# Sccpdh1 – AT14148p in Drosophila melanogaster

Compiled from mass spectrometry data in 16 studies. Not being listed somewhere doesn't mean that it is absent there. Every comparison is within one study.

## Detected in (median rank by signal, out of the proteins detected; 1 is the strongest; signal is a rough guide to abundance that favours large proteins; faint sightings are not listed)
  head | rank 1000 of 5300 (3 studies, 590 to 1100)
  S2R+ cells | rank 1100 of 4200 (1 study)
  testis | rank 1300 of 5700 (1 study)
  midgut | rank 820 of 1900 (2 studies, 720 to 920)
  flight muscle | rank 890 of 2200 (1 study)
  female reproductive tract | rank 830 of 1700 (1 study)
  prepupa | rank 1900 of 6900 (1 study)
  larva | rank 1800 of 5100 (2 studies, 1200 to 2500)

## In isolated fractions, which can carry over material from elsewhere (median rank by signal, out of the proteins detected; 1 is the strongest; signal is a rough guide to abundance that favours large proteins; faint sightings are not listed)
  S2 cells, lipid droplets | rank 61 of 4100 (1 study)
  L2-4 cells, soluble nuclear extract | rank 960 of 3800 (1 study)

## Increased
  P. entomophila infection (16 h) vs uninfected [dissected guts of adult female Drosophila melanogaster]: 1.7× (n=5)

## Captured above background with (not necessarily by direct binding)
  Golgi Mgat2-TurboID vs cytosolic V5-TurboID labeling [NeutrAvidin pull-downs of biotinylated proteins from fat body of Drosophila melanogaster larvae 6 h after wing imaginal disc ablation]: 2.8× (n=3)
  ER BirA*G3-ER vs cytosolic V5-TurboID labeling [NeutrAvidin pull-downs of biotinylated proteins from fat body of Drosophila melanogaster larvae 6 h after wing imaginal disc ablation]: 2.4× (n=3)
  Golgi Mgat2-TurboID vs cytosolic V5-TurboID labeling [NeutrAvidin pull-downs of biotinylated proteins from fat body of Drosophila melanogaster larvae 0 h after wing imaginal disc ablation]: 3.2× (n=3)

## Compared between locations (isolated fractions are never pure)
  jump muscle vs flight muscle [Drosophila melanogaster]: 1.8× lower (n=2)